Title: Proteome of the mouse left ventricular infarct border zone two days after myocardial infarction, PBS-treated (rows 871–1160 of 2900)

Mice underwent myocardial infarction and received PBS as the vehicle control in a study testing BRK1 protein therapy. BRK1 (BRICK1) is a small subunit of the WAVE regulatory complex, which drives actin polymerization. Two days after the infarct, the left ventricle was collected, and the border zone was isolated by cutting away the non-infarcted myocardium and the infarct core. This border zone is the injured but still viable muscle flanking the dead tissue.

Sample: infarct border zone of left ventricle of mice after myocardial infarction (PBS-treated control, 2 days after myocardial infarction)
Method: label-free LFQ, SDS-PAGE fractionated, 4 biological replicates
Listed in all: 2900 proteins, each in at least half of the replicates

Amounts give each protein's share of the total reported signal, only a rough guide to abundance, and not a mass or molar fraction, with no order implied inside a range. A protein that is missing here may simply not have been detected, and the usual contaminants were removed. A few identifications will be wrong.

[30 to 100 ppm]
gene_name,accession
Acad11,Q80XL6
Acot9/Acot10,Q9R0X4
Anxa1,P10107
Apip,Q9WVQ5
Aqp1,Q02013
Atp5if1,O35143
Bpifa2,P07743
Bzw2,Q91VK1
Clic5,Q8BXK9
Clpx,Q9JHS4
Coa3,Q9D2R6
Cyb5r1,Q9DB73
Dars1,Q922B2
Ddx3x/D1Pas1,Q62167
Dguok,Q9QX60
Dnaja2,Q9QYJ0
Dpep1,P31428
Dpp3,Q99KK7
Dync1i2,O88487
Dync1li1,Q8R1Q8
Ezr,P26040
Fdx1,P46656
Galk1,Q9R0N0
Gfm2,Q8R2Q4
Gpx4,O70325
Hagh,Q99KB8
Hnrnph1,O35737
Hnrnpm,Q9D0E1
Ide,Q9JHR7
Ktn1,A0A087WQ25
Lcp1,Q61233
Lyrm4,Q8K215
Mdp1,Q9D967
Mrrf,Q9D6S7
Mt-Cyb,P00158
Myl12b,Q3THE2
Ndufa11,Q9D8B4
Ndufv3,Q3U422
Obscn,E9QQ96
Pam16,Q9CQV1
Parvb,Q9ES46
Pdpr,Q7TSQ8
Pfkp,Q9WUA3
Pgp,Q8CHP8
Pnpt1,Q8K1R3
Ppp1cb,P62141
Ppp1r12b,Q8BG95
Ppp2r5a,Q6PD03
Psmb4,P99026
Psmb5,O55234
Psmc4,P54775
Ptgds,O09114
Qars1,Q8BML9
Rnh1,Q91VI7
Rpl5,P47962
Rpl8,P62918
Rps14,P62264
Rps2,P25444
Rps8,P62242
Rtn3,Q9ES97
St13,Q99L47
Tecr,Q9CY27
Tfrc,Q62351
Tomm20,Q9DCC8
Ttc38,A3KMP2
Tubb5,P99024
Vamp3,P63024
Ywhaq,P68254

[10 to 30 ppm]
gene_name,protein_id
Abcb7,Q61102
Abce1,P61222
Abracl,Q4KML4
Acot7,Q91V12
Acp1,Q9D358
Actr2,P61161
Acy1,Q99JW2
Acyp1,P56376
Agpat3,Q9D517
Ank2,Q8C8R3
Ankrd1,Q9CR42
Ap2a2,P17427
Apmap,Q9D7N9
Apoc3,P33622
Arhgdib,Q61599
Arl8b,Q9CQW2
Arpc4,P59999
Asph,Q8BSY0
Atad1,Q9D5T0
B2m,P01887
Banf1,O54962
Bcs1l,Q9CZP5
Blmh,Q8R016
Bpgm,P15327
C9,P06683
Cap1,P40124
Capn2,O08529
Capns1,O88456
Cars2,Q8BYM8
Cast,P51125
Cav3,P51637
Cct7,P80313
Ces1b,D3Z5G7
Cfb,P04186
Cisd2,Q9CQB5
Clic1,Q9Z1Q5
Cmc1,Q9CPZ8
Cmpk1,Q9DBP5
Col4a2,P08122
Col6a6,Q8C6K9
Cops3,O88543
Cops4,O88544
Coro6,Q920M5
Cpped1,Q8BFS6
Crk,Q64010
Dctn2,Q99KJ8
Ddx5,Q61656
Dhdh,Q9DBB8
Dhodh,O35435
Dhrs11,Q3U0B3
Dnaja4,Q9JMC3
Drc3,Q9D5E4
Dusp3,Q9D7X3
Dynll2,Q9D0M5
Dynlrb1,P62627
Eif3b,Q8JZQ9
Eif3f,Q9DCH4
Elob,P62869
Eprs1,Q8CGC7
Erap1,Q9EQH2
Etfrf1,Q91V16
F13a1,Q8BH61
Fam136a,Q9CR98
Farsa,Q8C0C7
Fblim1,Q71FD7
Fus,P56959
Fxn,O35943
Gda,Q9R111
Gimap4,Q99JY3
Gk,Q64516
Gmpr,Q9DCZ1
Gnb1,P62874
Gpd2,Q64521
Gpx3,P46412
Gsr,P47791
Gstm5,P48774
Gstm7,Q80W21
Hdlbp,Q8VDJ3
Hnrnpa1,P49312
Hnrnpab,Q99020
Hnrnpc,Q9Z204
Hprt1,P00493
Hsph1,Q61699
Hyou1,Q9JKR6
Ighg1,P01868
Ilk,O55222
Ipo7,Q9EPL8
Itih1,Q61702
Itih2,Q61703
Khsrp,Q3U0V1
Lama4,P97927
Lamp1,P11438
Lmo7,E9PYI7
Lzic,Q8K3C3
Macroh2a1,Q9QZQ8
Mapk1,P63085
Mapre2,Q8R001
Matr3,Q8K310
Mcam,Q8R2Y2
Memo1,Q91VH6
Mix23,Q8R3Q6
Mlip,Q5FW52
Mrpl12,Q9DB15
Mrpl23,O35972
Mrps23,Q8VE22
Mrps30,Q9D0G0
Mrps34,Q9JIK9
Msrb2,Q78J03
Mtx1,P47802
Mup2,P11589
Myo1c,Q9WTI7
Nadk2,Q8C5H8
Naprt,Q8CC86
Ncl,P09405
Ndufaf4,Q9D1H6
Nfu1,Q9QZ23
Nherf2,Q9JHL1
Nol3,Q9D1X0
Nrap,Q80XB4
Nrip1,Q8CBD1
Nudt2,P56380
Nudt8,Q9CR24
Opa3,Q505D7
Osbp,Q3B7Z2
Oxsm,Q9D404
Paics,Q9DCL9
Palmd,Q9JHU2
Pank4,Q80YV4
Pcbp1,P60335
Pcyox1,Q9CQF9
Pdlim1,O70400
Picalm,Q7M6Y3
Plcd1,Q8R3B1
Plin5,Q8BVZ1
Pnp,P23492
Popdc2,Q9ES82
Ppid,Q9CR16
Ppp2r2a,Q6P1F6
Ppp3ca,P63328
Ppp5c,Q60676
Prkag1,O54950
Prodh,Q9WU79
Psmb6,Q60692
Psmb7,P70195
Psmc2,P46471
Psmd12,Q9D8W5
Psmd3,P14685
Ptcd3,Q14C51
Pygl,Q9ET01
Q8VE95,Q8VE95
Rab10,P61027
Rab21,P35282
Rab5a,Q9CQD1
Rac1,P63001
Rad23b,P54728
Rars1,Q9D0I9
Rars2,Q3U186
Rdh14,Q9ERI6
Rdx,P26043
Rpl10/Rpl10l,Q6ZWV3
Rpl11,Q9CXW4
Rpl15,Q9CZM2
Rpl17,Q9CPR4
Rpl23a,P62751
Rpl28,P41105
Rpl31,P62900
Rpl7a,P12970
Rpn2,Q9DBG6
Rps12,P63323
Rps21,Q9CQR2
Rps24,P62849
Rps25,P62852
Rps28,P62858
Rps5,P97461
Rps9,Q6ZWN5
Rtcb,Q99LF4
RTRAF,Q9CQE8
Saa2,P05367
Sacm1l,Q9EP69
Sar1a,P36536
Sar1b,Q9CQC9
Sars1,P26638
Scarb2,O35114
Sco1,Q5SUC9
Scrn2,Q8VCA8
Scrn3,Q3TMH2
Sdhd,Q9CXV1
Sec23a,Q01405
Serbp1,Q9CY58
Serpina3m,Q03734
Sf3b3,Q921M3
Sgcg,P82348
Slc12a7,Q9WVL3
Slc25a42,Q8R0Y8
Smpx,Q9DC77
Spryd4,Q91WK1
Stat3,P42227
Syne2,Q6ZWQ0
Syne3,Q4FZC9
Synj2bp,Q9D6K5
Synpo,Q8CC35
Synpo2,Q91YE8
Tbcb,Q9D1E6
Tcap,O70548
Thop1,Q8C1A5
Timm50,Q9D880
Timm8a1,Q9WVA2
Tmem126a,Q9D8Y1
Tmem14c,Q9CQN6
Tmem38a,Q3TMP8
Tmpo,Q61029
Tmx4,Q8C0L0
Tom1,O88746
Tpm2,P58774
Tpp1,O89023
Tuba8,Q9JJZ2
Uggt1,Q6P5E4
Uqcr11,Q9CPX8
Vps26a,P40336
Vwa5a,Q99KC8
Xpnpep1,Q6P1B1
Zbed5,B2RPU8